**Endogenous peptides in mouse pancreas [1-160 of 481]**

Peptides occurring naturally in mouse pancreas were extracted without enzymatic digestion and identified by mass spectrometry. The pancreas combines exocrine acinar cells, which make digestive enzymes, with endocrine islets that secrete insulin, glucagon, somatostatin and other hormones. The sample is part of an atlas linking plasma peptides to the organs that produce them.

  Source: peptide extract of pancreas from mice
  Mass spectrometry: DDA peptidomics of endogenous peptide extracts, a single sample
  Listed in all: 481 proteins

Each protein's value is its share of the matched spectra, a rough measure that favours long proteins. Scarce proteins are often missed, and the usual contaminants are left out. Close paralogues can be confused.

Gene	Description	Abundance (ppm)
Ins2	Insulin-2	59000
Amy2a5	Pancreatic alpha-amylase 2a5	52000
Ins1	Insulin-1	44000
Dmbt1	Scavenger receptor cysteine-rich domain-containing protein DMBT1	42000
Cuzd1	CUB and zona pellucida-like domain-containing protein 1	20000
Gcg	Pro-glucagon	20000
Iapp	Islet amyloid polypeptide	16000
P4hb	Protein disulfide-isomerase	16000
Chga	Chromogranin-A	16000
Krt8	Keratin, type II cytoskeletal 8	15000
Cel	Bile salt-activated lipase	13000
Scg2	Secretogranin-2	13000
Pnlip	Pancreatic triacylglycerol lipase	12000
Hspa5	Endoplasmic reticulum chaperone BiP	12000
Hba-a1	Alpha globin 1	11000
Try4	Trypsin-4	8600
Dap	Death-associated protein 1	8300
Hbb-bs	Beta-globin	8300
Rrbp1	Ribosome-binding protein 1	7400
Ctrb1	Chymotrypsinogen B	7200
Chgb	Secretogranin-1	7100
Vim	Vimentin	6400
Pnliprp1	Inactive pancreatic lipase-related protein 1	6200
Tagln2	Transgelin-2	5900
Sst	Somatostatin	5900
Scg3	Secretogranin-3	5700
Rpl10a	Large ribosomal subunit protein uL1	5600
Rpl6	Large ribosomal subunit protein eL6	5600
Pdia2	Protein disulfide-isomerase A2	5500
Serpini2	Serpin I2	5500
Hspe1	10 kDa heat shock protein, mitochondrial	5400
Cela2a	Chymotrypsin-like elastase family member 2A	5300
Serpina1b	Alpha-1-antitrypsin 1-2	4900
Rps19	Small ribosomal subunit protein eS19	4500
H2ac4	Histone H2A type 1-B	4400
Rps10	Small ribosomal subunit protein eS10	4300
Fga	Fibrinogen alpha chain	4000
Hyou1	Hypoxia up-regulated protein 1	3800
Serpina3k	Serine protease inhibitor A3K	3800
Pyy	Peptide YY	3700
Gstp1	Glutathione S-transferase P 1	3600
Ctsd	Cathepsin D	3600
Cela1	Chymotrypsin-like elastase family member 1	3600
Pcsk2	Neuroendocrine convertase 2	3600
Cox7c	Cytochrome c oxidase subunit 7C, mitochondrial	3500
Pcsk1n	ProSAAS	3500
Rpl38	Large ribosomal subunit protein eL38	3500
Pnliprp2	Pancreatic lipase-related protein 2	3400
Erp27	Endoplasmic reticulum resident protein 27	3400
Vdac2	Non-selective voltage-gated ion channel VDAC2	3400
Calr	Calreticulin	3200
Rps28	Small ribosomal subunit protein eS28	3200
H2bc9	Histone H2B type 1-H	3000
Cpa1	Carboxypeptidase A1	3000
Hdlbp	Vigilin	2900
Ddost	Dolichyl-diphosphooligosaccharide--protein glycosyltransferase 48 kDa subunit	2900
Rpl30	Large ribosomal subunit protein eL30	2900
Serpinb1a	Leukocyte elastase inhibitor A	2900
Rps23	Small ribosomal subunit protein uS12	2800
Mdh2	Malate dehydrogenase, mitochondrial	2800
Cox6c	Cytochrome c oxidase subunit 6C	2800
Gstm2	Glutathione S-transferase Mu 2	2800
Rpl27	Large ribosomal subunit protein eL27	2800
Atp5pf	ATP synthase peripheral stalk subunit F6, mitochondrial	2800
Ctrl	Chymopasin	2700
Cpb1	Carboxypeptidase B	2700
Eef1a1	Elongation factor 1-alpha 1	2700
Gstm1	Glutathione S-transferase Mu 1	2700
Rps11	Small ribosomal subunit protein uS17	2700
Sec61b	Protein transport protein Sec61 subunit beta	2600
Arfgap3	ADP-ribosylation factor GTPase-activating protein 3	2600
Rpl7	Large ribosomal subunit protein uL30	2500
Rpl13a	Large ribosomal subunit protein uL13	2500
Rpl31	Large ribosomal subunit protein eL31	2500
Ssr2	Translocon-associated protein subunit beta	2500
Man2b1	Lysosomal alpha-mannosidase	2500
Nucb2	Nucleobindin-2	2400
Rps24	Small ribosomal subunit protein eS24	2400
Rpl29	Large ribosomal subunit protein eL29	2400
Ahcy	Adenosylhomocysteinase	2400
Prss3b	trypsin	2200
Tagln	Transgelin	2200
Krt18	Keratin, type I cytoskeletal 18	2100
Rplp2	Large ribosomal subunit protein P2	2100
Atp5if1	ATPase inhibitor, mitochondrial	2100
Pabpc4	Polyadenylate-binding protein	2100
Klk1	Kallikrein-1	2000
Tkt	Transketolase	2000
Vdac1	Non-selective voltage-gated ion channel VDAC1	2000
Fau	Ubiquitin-like FUBI-ribosomal protein eS30 fusion protein	2000
Snd1	Staphylococcal nuclease domain-containing protein 1	2000
Ero1b	ERO1-like protein beta	2000
Eef2	Elongation factor 2	1900
Hsp90b1	Endoplasmin	1900
Pdia6	Protein disulfide-isomerase A6	1900
Clu	Clusterin	1900
Tpd52	Tumor protein D52	1900
Rps20	Small ribosomal subunit protein uS10	1900
H4c1	Histone H4	1900
Rps13	Small ribosomal subunit protein uS15	1800
Tmsb4x	Thymosin beta-4	1800
Gp2	Pancreatic secretory granule membrane major glycoprotein GP2	1800
Ftl1	Ferritin light chain 1	1800
Rplp0	Large ribosomal subunit protein uL10	1800
Dnajb11	DnaJ homolog subfamily B member 11	1700
Cox6a1	Cytochrome c oxidase subunit 6A1, mitochondrial	1700
Serbp1	SERPINE1 mRNA-binding protein 1	1700
Cox7a2	Cytochrome c oxidase subunit 7A2, mitochondrial	1700
Rps3a	Small ribosomal subunit protein eS1	1700
Man2b2	Epididymis-specific alpha-mannosidase	1700
Hist2h2aa1	Histone H2A type 2-A	1700
Sec61g	Protein transport protein Sec61 subunit gamma	1700
Ddx3x	ATP-dependent RNA helicase DDX3X	1700
Eif4h	Eukaryotic translation initiation factor 4H	1700
Hamp2	Hepcidin-2	1600
Niban1	Protein Niban 1	1600
Atp5po	ATP synthase peripheral stalk subunit OSCP, mitochondrial	1600
Grhpr	Glyoxylate reductase/hydroxypyruvate reductase	1600
Ctsl	Procathepsin L	1600
Rps18	Small ribosomal subunit protein uS13	1600
Rps29	Small ribosomal subunit protein uS14	1500
Rpl11	Large ribosomal subunit protein uL5	1500
Alb	Albumin	1500
Lrrc59	Leucine-rich repeat-containing protein 59	1500
Srp54	Signal recognition particle subunit SRP54	1500
Cyc1	Cytochrome c1, heme protein, mitochondrial	1500
Prrc1	Protein PRRC1	1500
Rps3	Small ribosomal subunit protein uS3	1500
Rps15	Small ribosomal subunit protein uS19	1500
Rps17	Small ribosomal subunit protein eS17	1500
Acta1	Actin, alpha skeletal muscle	1500
Cela3b	Chymotrypsin-like elastase family member 3B	1500
Rps2	Small ribosomal subunit protein uS5	1500
Atp5f1b	ATP synthase F(1) complex catalytic subunit beta, mitochondrial	1300
Sec11c	Signal peptidase complex catalytic subunit SEC11C	1300
Eif5a	Eukaryotic translation initiation factor 5A-1	1300
Actg1	Actin, cytoplasmic 2	1300
Rpl23a	Large ribosomal subunit protein uL23	1300
Gapdh	Glyceraldehyde-3-phosphate dehydrogenase	1300
Pcsk1	Neuroendocrine convertase 1	1300
Fkbp11	Peptidyl-prolyl cis-trans isomerase FKBP11	1300
Dpp7	Dipeptidyl peptidase 2	1200
Larp1	La-related protein 1	1200
Stk39	STE20/SPS1-related proline-alanine-rich protein kinase	1200
Eef1g	Elongation factor 1-gamma	1200
Tubb5	Tubulin beta-5 chain	1200
Serpinb6	Serpin B6	1200
Alad	Delta-aminolevulinic acid dehydratase	1200
Rpl13	Large ribosomal subunit protein eL13	1200
Dars1	Aspartate--tRNA ligase, cytoplasmic	1200
Ybx1	Y-box-binding protein 1	1200
Rpl15	Large ribosomal subunit protein eL15	1200
Ppt1	Palmitoyl-protein thioesterase 1	1200
Bzw1	eIF5-mimic protein 2	1200
Lmna	Prelamin-A/C	1100
H2aj	Histone H2A.J	1100
Ak3	GTP:AMP phosphotransferase AK3, mitochondrial	1100
Rpl24	Large ribosomal subunit protein eL24	1100
Suclg2	Succinate--CoA ligase [GDP-forming] subunit beta, mitochondrial	1100
Hnrnpu	Heterogeneous nuclear ribonucleoprotein U	1100

Both compartments are visible: islet hormones and their processing machinery (Ins1, Ins2, Gcg, Iapp, Sst, Pyy, chromogranins, Pcsk2), and acinar digestive enzymes (amylase, lipases, trypsin, chymotrypsinogen, elastases, Cel). Many hormone entries are mature bioactive peptides or their precursor fragments, so their prominence reflects the biology of peptide processing.